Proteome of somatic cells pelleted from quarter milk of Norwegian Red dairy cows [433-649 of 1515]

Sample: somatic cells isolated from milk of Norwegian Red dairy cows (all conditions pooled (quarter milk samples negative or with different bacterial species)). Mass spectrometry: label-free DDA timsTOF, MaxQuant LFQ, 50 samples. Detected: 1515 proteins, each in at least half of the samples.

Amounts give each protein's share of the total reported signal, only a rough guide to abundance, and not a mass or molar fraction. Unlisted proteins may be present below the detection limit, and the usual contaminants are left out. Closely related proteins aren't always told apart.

| rank | gene name | description | share (%) | found in |
| --- | --- | --- | --- | --- |
| 433 | FCER1G | High affinity immunoglobulin epsilon receptor subunit gamma | 0.021 | 38/50 |
| 434 | RPS8 | Small ribosomal subunit protein eS8 | 0.021 | 42/50 |
| 435 | SLC7A4 | Solute carrier family 7 member 4 | 0.02 | 42/50 |
| 436 | CLIC4 | Chloride intracellular channel protein 4 | 0.02 | 45/50 |
| 437 | FTL | Ferritin light chain | 0.02 | 39/50 |
| 438 | VNN2 | Vanin 2 | 0.02 | 38/50 |
| 439 | A0A3Q1M0I1 | ATP binding cassette subfamily C member 4 | 0.02 | 44/50 |
| 440 | RPL15 | Large ribosomal subunit protein eL15 | 0.02 | 43/50 |
| 441 | CYBA | Cytochrome b-245 light chain | 0.02 | 34/50 |
| 442 | ST13 | STI1 domain-containing protein | 0.02 | 48/50 |
| 443 | SMC3 | Structural maintenance of chromosomes protein 3 | 0.02 | 42/50 |
| 444 | LGALS3 | Galectin | 0.02 | 37/50 |
| 445 | PRKG2 | cGMP-dependent protein kinase | 0.02 | 48/50 |
| 446 | FLNB | Filamin B | 0.02 | 50/50 |
| 447 | GPD1 | Glycerol-3-phosphate dehydrogenase [NAD(+)], cytoplasmic | 0.02 | 44/50 |
| 448 | LOC524236 | Histone H2A | 0.02 | 27/50 |
| 449 | CCT8 | T-complex protein 1 subunit theta | 0.02 | 50/50 |
| 450 | MAL2 | Protein MAL2 | 0.02 | 30/50 |
| 451 | TUBA4A | Tubulin alpha-4A chain | 0.02 | 40/50 |
| 452 | NAPA | Alpha-soluble NSF attachment protein | 0.02 | 47/50 |
| 453 | TCN1 | Transcobalamin 1 | 0.02 | 34/50 |
| 454 | TLR2 | Toll-like receptor 2 | 0.02 | 46/50 |
| 455 | ACADVL | Very long-chain specific acyl-CoA dehydrogenase, mitochondrial | 0.019 | 43/50 |
| 456 | SSR4 | Translocon-associated protein subunit delta | 0.019 | 44/50 |
| 457 | LALBA | Alpha-lactalbumin | 0.019 | 27/50 |
| 458 | RPSA | Small ribosomal subunit protein uS2 | 0.019 | 42/50 |
| 459 | PDIA6 | Protein disulfide-isomerase A6 | 0.019 | 46/50 |
| 460 | SRSF7 | Serine/arginine-rich splicing factor 7 | 0.019 | 36/50 |
| 461 | PCMT1 | Protein-L-isoaspartate(D-aspartate) O-methyltransferase | 0.019 | 41/50 |
| 462 | SLC25A5 | ADP/ATP translocase 2 | 0.019 | 35/50 |
| 463 | B4GALT1 | Beta-1,4-galactosyltransferase 1 | 0.019 | 42/50 |
| 464 | RPLP0 | Large ribosomal subunit protein uL10 | 0.019 | 47/50 |
| 465 | PPP2CA/PPP2CB | Serine/threonine-protein phosphatase 2A catalytic subunit alpha isoform | 0.019 | 38/50 |
| 466 | GNAO1 | Guanine nucleotide-binding protein G(o) subunit alpha | 0.019 | 40/50 |
| 467 | RPS6 | Small ribosomal subunit protein eS6 | 0.019 | 44/50 |
| 468 | GALM | Galactose mutarotase | 0.019 | 45/50 |
| 469 | SPTBN1 | Spectrin beta chain | 0.019 | 49/50 |
| 470 | PAK2 | non-specific serine/threonine protein kinase | 0.019 | 48/50 |
| 471 | COTL1 | Coactosin-like protein | 0.019 | 41/50 |
| 472 | AKR1A1 | Aldo-keto reductase family 1 member A1 | 0.018 | 45/50 |
| 473 | TUFM | Elongation factor Tu, mitochondrial | 0.018 | 38/50 |
| 474 | CAPZA2 | F-actin-capping protein subunit alpha-2 | 0.018 | 42/50 |
| 475 | HBB | Hemoglobin subunit beta | 0.018 | 44/50 |
| 476 | SEC22B | SEC22 homolog B, vesicle trafficking protein | 0.018 | 49/50 |
| 477 | SRSF3 | Serine/arginine-rich splicing factor 3 | 0.018 | 42/50 |
| 478 | NIBAN1 | Niban apoptosis regulator 1 | 0.018 | 43/50 |
| 479 | SELENOF | Selenoprotein F | 0.018 | 41/50 |
| 480 | SUCLG2 | Succinate--CoA ligase [GDP-forming] subunit beta, mitochondrial | 0.018 | 46/50 |
| 481 | TF | Serotransferrin | 0.018 | 49/50 |
| 482 | RPS18 | Small ribosomal subunit protein uS13 | 0.018 | 44/50 |
| 483 | DDX17 | RNA helicase | 0.017 | 44/50 |
| 484 | PLCG2 | 1-phosphatidylinositol 4,5-bisphosphate phosphodiesterase gamma | 0.017 | 42/50 |
| 485 | FLOT2 | Flotillin-2 | 0.017 | 42/50 |
| 486 | EFHD2 | EF-hand domain-containing protein D2 | 0.017 | 46/50 |
| 487 | PLLP | Plasmolipin | 0.017 | 38/50 |
| 488 | MYADM | Myeloid-associated differentiation marker | 0.017 | 32/50 |
| 489 | CDC37 | Hsp90 co-chaperone Cdc37 | 0.017 | 43/50 |
| 490 | SOD2 | Superoxide dismutase [Mn], mitochondrial | 0.017 | 36/50 |
| 491 | GANAB | GANAB protein | 0.017 | 50/50 |
| 492 | LTA4H | Leukotriene A-4 hydrolase | 0.017 | 45/50 |
| 493 | SLC15A2 | Solute carrier family 15 member 2 | 0.017 | 44/50 |
| 494 | ACAP2 | Arf-GAP with coiled-coil, ANK repeat and PH domain-containing protein | 0.017 | 44/50 |
| 495 | ATP8B1 | Phospholipid-transporting ATPase | 0.017 | 30/50 |
| 496 | RPL7 | Large ribosomal subunit protein uL30 | 0.017 | 42/50 |
| 497 | PABPC1 | Polyadenylate-binding protein 1 | 0.017 | 49/50 |
| 498 | ATP6V1A | V-type proton ATPase catalytic subunit A | 0.017 | 41/50 |
| 499 | CCT2 | T-complex protein 1 subunit beta | 0.017 | 47/50 |
| 500 | GPX1 | Glutathione peroxidase 1 | 0.016 | 44/50 |
| 501 | GOT2 | Aspartate aminotransferase, mitochondrial | 0.016 | 42/50 |
| 502 | AHNAK | PDZ domain-containing protein | 0.016 | 50/50 |
| 503 | LRRC8C | Volume-regulated anion channel subunit LRRC8C | 0.016 | 47/50 |
| 504 | PMM2 | Phosphomannomutase 2 | 0.016 | 43/50 |
| 505 | FGA | Fibrinogen alpha chain | 0.016 | 49/50 |
| 506 | PSMB1 | Proteasome subunit beta type-1 | 0.016 | 45/50 |
| 507 | FUBP1 | Far upstream element binding protein 1 | 0.016 | 35/50 |
| 508 | PRDX4 | Peroxiredoxin-4 | 0.016 | 35/50 |
| 509 | GOLGA7 | Golgin subfamily A member 7 | 0.016 | 44/50 |
| 510 | A0A3Q1LWD3 | Scavenger receptor cysteine-rich domain-containing protein DMBT1 | 0.016 | 39/50 |
| 511 | MYO18A | Myosin XVIIIA | 0.016 | 44/50 |
| 512 | CS | Citrate synthase, mitochondrial | 0.016 | 47/50 |
| 513 | DNAJC3 | DnaJ homolog subfamily C member 3 | 0.016 | 46/50 |
| 514 | HNRNPAB | Heterogeneous nuclear ribonucleoprotein A/B | 0.016 | 40/50 |
| 515 | AK2 | Adenylate kinase 2, mitochondrial | 0.016 | 40/50 |
| 516 | METTL9 | Protein-L-histidine N-pros-methyltransferase | 0.016 | 47/50 |
| 517 | DEK | DEK protein | 0.016 | 41/50 |
| 518 | MARCKS | Myristoylated alanine-rich C-kinase substrate | 0.016 | 33/50 |
| 519 | CMPK1 | UMP-CMP kinase | 0.016 | 48/50 |
| 520 | STAT1 | Signal transducer and activator of transcription | 0.016 | 46/50 |
| 521 | PCYOX1 | Prenylcysteine oxidase 1 | 0.016 | 39/50 |
| 522 | CCT6A | T-complex protein 1 subunit zeta | 0.016 | 45/50 |
| 523 | ASS1 | Argininosuccinate synthase | 0.016 | 43/50 |
| 524 | CHP1 | Calcineurin B homologous protein 1 | 0.015 | 42/50 |
| 525 | PSMA3 | Proteasome subunit alpha type-3 | 0.015 | 41/50 |
| 526 | PRKCB | Protein kinase C beta type | 0.015 | 39/50 |
| 527 | TOLLIP | Toll-interacting protein | 0.015 | 47/50 |
| 528 | LOC113892422 | Alpha-2-macroglobulin | 0.015 | 41/50 |
| 529 | VPS26A | Vacuolar protein sorting-associated protein 26A | 0.015 | 43/50 |
| 530 | SFT2D2 | SFT2 domain containing 2 | 0.015 | 38/50 |
| 531 | SDHA | Succinate dehydrogenase [ubiquinone] flavoprotein subunit, mitochondrial | 0.015 | 41/50 |
| 532 | ALDH9A1 | 4-trimethylaminobutyraldehyde dehydrogenase | 0.015 | 47/50 |
| 533 | AGPAT1 | 1-acyl-sn-glycerol-3-phosphate acyltransferase alpha | 0.015 | 43/50 |
| 534 | ATP6V0C | V-type proton ATPase 16 kDa proteolipid subunit c | 0.015 | 29/50 |
| 535 | ARF6 | Uncharacterized protein | 0.015 | 42/50 |
| 536 | EEF1D | Elongation factor 1-delta | 0.015 | 45/50 |
| 537 | SFPQ | Splicing factor proline and glutamine rich | 0.015 | 43/50 |
| 538 | SEPTIN7 | Septin-7 | 0.015 | 45/50 |
| 539 | RPL22 | Large ribosomal subunit protein eL22 | 0.015 | 37/50 |
| 540 | A0AAF6ZD56 | IF rod domain-containing protein | 0.015 | 49/50 |
| 541 | RPS23 | Small ribosomal subunit protein uS12 | 0.015 | 35/50 |
| 542 | BIN2 | Bridging integrator 2 | 0.015 | 43/50 |
| 543 | PSMA7 | Proteasome subunit alpha type-7 | 0.015 | 42/50 |
| 544 | GSR | Glutathione reductase | 0.015 | 43/50 |
| 545 | PRXL2B | Prostamide/prostaglandin F synthase | 0.015 | 40/50 |
| 546 | HCFC1 | Host cell factor C1 | 0.015 | 30/50 |
| 547 | MAP2K2 | Dual specificity mitogen-activated protein kinase kinase 2 | 0.015 | 44/50 |
| 548 | NCF2 | Neutrophil cytosol factor 2 | 0.014 | 40/50 |
| 549 | BMP1 | Metalloendopeptidase | 0.014 | 43/50 |
| 550 | ITPR2 | Inositol 1,4,5-trisphosphate-gated calcium channel ITPR2 | 0.014 | 31/50 |
| 551 | RPL9 | Large ribosomal subunit protein uL6 | 0.014 | 39/50 |
| 552 | RPL7A | Large ribosomal subunit protein eL8 | 0.014 | 44/50 |
| 553 | LDHA | L-lactate dehydrogenase A chain | 0.014 | 41/50 |
| 554 | GBE1 | 1,4-alpha-glucan branching enzyme | 0.014 | 40/50 |
| 555 | PHGDH | D-3-phosphoglycerate dehydrogenase | 0.014 | 47/50 |
| 556 | HCK | Tyrosine-protein kinase | 0.014 | 39/50 |
| 557 | RPS4 | Small ribosomal subunit protein eS4 | 0.014 | 44/50 |
| 558 | RACK1 | Small ribosomal subunit protein RACK1 | 0.014 | 47/50 |
| 559 | ACAA2 | 3-ketoacyl-CoA thiolase, mitochondrial | 0.014 | 39/50 |
| 560 | DSP | Desmoplakin | 0.014 | 47/50 |
| 561 | RPL11 | Large ribosomal subunit protein uL5 | 0.014 | 30/50 |
| 562 | TXNRD1 | Thioredoxin reductase 1, cytoplasmic | 0.014 | 34/50 |
| 563 | APRT | Adenine phosphoribosyltransferase | 0.014 | 42/50 |
| 564 | HYOU1 | Hypoxia up-regulated protein 1 | 0.014 | 49/50 |
| 565 | RAB31 | RAB31, member RAS onco family | 0.014 | 38/50 |
| 566 | SLC29A1 | Solute carrier family 29 member 1 | 0.014 | 40/50 |
| 567 | BLVRB | Flavin reductase (NADPH) | 0.014 | 44/50 |
| 568 | ARRB2 | Beta-arrestin-2 | 0.014 | 37/50 |
| 569 | RPS16 | Small ribosomal subunit protein uS9 | 0.014 | 44/50 |
| 570 | HNRNPC | RRM domain-containing protein | 0.014 | 43/50 |
| 571 | CCT4 | T-complex protein 1 subunit delta | 0.014 | 47/50 |
| 572 | PDCD10 | Programmed cell death 10 | 0.013 | 46/50 |
| 573 | SEC61A1 | Protein transport protein Sec61 subunit alpha isoform 1 | 0.013 | 41/50 |
| 574 | BCAP31 | B-cell receptor-associated protein | 0.013 | 46/50 |
| 575 | VDAC3 | Non-selective voltage-gated ion channel VDAC3 | 0.013 | 40/50 |
| 576 | RALA | Ras related v-ral simian leukemia viral oncogene homolog A | 0.013 | 41/50 |
| 577 | ATP6V1B2 | V-type proton ATPase subunit B, brain isoform | 0.013 | 41/50 |
| 578 | RNH1 | Ribonuclease inhibitor | 0.013 | 37/50 |
| 579 | RPL12 | Large ribosomal subunit protein uL11 | 0.013 | 38/50 |
| 580 | AP2B1 | AP-2 complex subunit beta | 0.013 | 38/50 |
| 581 | PSMA6 | Proteasome subunit alpha type-6 | 0.013 | 45/50 |
| 582 | NNT | NAD(P) transhydrogenase, mitochondrial | 0.013 | 43/50 |
| 583 | SAR1B | Small COPII coat GTPase SAR1B | 0.013 | 33/50 |
| 584 | RPS3A | Small ribosomal subunit protein eS1 | 0.013 | 44/50 |
| 585 | VPS4B | Vacuolar protein sorting-associated protein 4B | 0.013 | 42/50 |
| 586 | LMNA | Lamin A/C | 0.013 | 47/50 |
| 587 | KPNB1 | Karyopherin subunit beta 1 | 0.013 | 42/50 |
| 588 | HDGF | Hepatoma-derived growth factor | 0.013 | 37/50 |
| 589 | NUMA1 | Nuclear mitotic apparatus protein 1 N-terminal hook domain-containing protein | 0.013 | 44/50 |
| 590 | RHEB | GTP-binding protein Rheb | 0.013 | 39/50 |
| 591 | CCT7 | T-complex protein 1 subunit eta | 0.013 | 45/50 |
| 592 | DDX39B | Spliceosome RNA helicase DDX39B | 0.013 | 38/50 |
| 593 | SUB1 | Activated RNA polymerase II transcriptional coactivator p15 | 0.013 | 37/50 |
| 594 | RAB25 | Ras-related protein Rab-25 | 0.013 | 41/50 |
| 595 | PCBP2 | Poly(rC) binding protein 2 | 0.013 | 39/50 |
| 596 | ACO2 | Aconitate hydratase, mitochondrial | 0.013 | 44/50 |
| 597 | CRISPLD2 | Cysteine-rich secretory protein LCCL domain-containing 2 | 0.013 | 45/50 |
| 598 | TMEM43 | TMEM43 protein | 0.013 | 47/50 |
| 599 | ALDH1A1 | Aldehyde dehydrogenase 1A1 | 0.013 | 43/50 |
| 600 | A0A4W2C1A3 | PNPLA domain-containing protein | 0.013 | 38/50 |
| 601 | SNX3 | Sorting nexin-3 | 0.013 | 48/50 |
| 602 | GLOD4 | Nucleoredoxin | 0.013 | 44/50 |
| 603 | COX4I1 | Cytochrome c oxidase subunit 4 isoform 1, mitochondrial | 0.013 | 42/50 |
| 604 | LAP3 | Cytosol aminopeptidase | 0.013 | 45/50 |
| 605 | RAB13 | Ras-related protein Rab-13 | 0.013 | 46/50 |
| 606 | EIF2S3 | Eukaryotic translation initiation factor 2 subunit 3 | 0.013 | 42/50 |
| 607 | CPNE1 | Copine-1 | 0.013 | 37/50 |
| 608 | HSD17B10 | 3-hydroxyacyl-CoA dehydrogenase type-2 | 0.012 | 44/50 |
| 609 | CNP | 2',3'-cyclic-nucleotide 3'-phosphodiesterase | 0.012 | 42/50 |
| 610 | PRKCD | Protein kinase C delta type | 0.012 | 38/50 |
| 611 | NPEPPS | Aminopeptidase | 0.012 | 46/50 |
| 612 | MYO1C | Unconventional myosin-Ic | 0.012 | 45/50 |
| 613 | PAFAH1B3 | Platelet-activating factor acetylhydrolase IB subunit alpha1 | 0.012 | 35/50 |
| 614 | HNRNPH3 | Heteroous nuclear ribonucleoprotein H3 | 0.012 | 43/50 |
| 615 | RAB43 | RAB43, member RAS oncogene family | 0.012 | 43/50 |
| 616 | AP1B1 | AP complex subunit beta | 0.012 | 41/50 |
| 617 | FCN2 | Ficolin-2 | 0.012 | 36/50 |
| 618 | AGRN | Agrin | 0.012 | 43/50 |
| 619 | NAPRT | Nicotinate phosphoribosyltransferase | 0.012 | 42/50 |
| 620 | ADSL | Adenylosuccinate lyase | 0.012 | 35/50 |
| 621 | COPA | Coatomer subunit alpha | 0.012 | 46/50 |
| 622 | CRKL | CRK like proto-oncogene, adaptor protein | 0.012 | 37/50 |
| 623 | SVIL | Supervillin | 0.012 | 38/50 |
| 624 | TUBB2A | Tubulin beta chain | 0.012 | 32/50 |
| 625 | RRBP1 | Ribosome binding protein 1 | 0.012 | 45/50 |
| 626 | CMTM6 | CKLF like MARVEL transmembrane domain containing 6 | 0.012 | 41/50 |
| 627 | ARL6IP5 | PRA1 family protein 3 | 0.012 | 33/50 |
| 628 | PTX3 | Pentraxin-related protein PTX3 | 0.012 | 39/50 |
| 629 | PICALM | PICALM protein | 0.012 | 41/50 |
| 630 | AKR7A2 | NADP-dependent oxidoreductase domain-containing protein | 0.011 | 42/50 |
| 631 | HNRNPL | Heteroous nuclear ribonucleoprotein L | 0.011 | 37/50 |
| 632 | SNAP29 | Synaptosomal-associated protein 29 | 0.011 | 43/50 |
| 633 | RUVBL2 | RuvB-like 2 | 0.011 | 38/50 |
| 634 | PPP1CA | Serine/threonine-protein phosphatase PP1-alpha catalytic subunit | 0.011 | 36/50 |
| 635 | PFKP | ATP-dependent 6-phosphofructokinase | 0.011 | 43/50 |
| 636 | ARL8B | ADP-ribosylation factor-like protein 8B | 0.011 | 37/50 |
| 637 | STK26 | non-specific serine/threonine protein kinase | 0.011 | 43/50 |
| 638 | KCTD12 | Potassium channel tetramerization domain containing 12 | 0.011 | 39/50 |
| 639 | CORO7 | Coronin-7 | 0.011 | 42/50 |
| 640 | MTAP | S-methyl-5'-thioadenosine phosphorylase | 0.011 | 35/50 |
| 641 | RPS14 | Small ribosomal subunit protein uS11 | 0.011 | 37/50 |
| 642 | ECHDC1 | Ethylmalonyl-CoA decarboxylase | 0.011 | 44/50 |
| 643 | ATP5PD | ATP synthase peripheral stalk subunit d, mitochondrial | 0.011 | 36/50 |
| 644 | BPI | Bactericidal permeability-increasing protein | 0.011 | 31/50 |
| 645 | PSMC1 | Proteasome 26S ATPase subunit 1 | 0.011 | 43/50 |
| 646 | EIF4H | Eukaryotic translation initiation factor 4H | 0.011 | 37/50 |
| 647 | CSE1L | Exportin-2 | 0.011 | 32/50 |
| 648 | C5AR1 | C5a anaphylatoxin chemotactic receptor 1 | 0.011 | 31/50 |
| 649 | REEP5 | Receptor expression-enhancing protein 5 | 0.011 | 40/50 |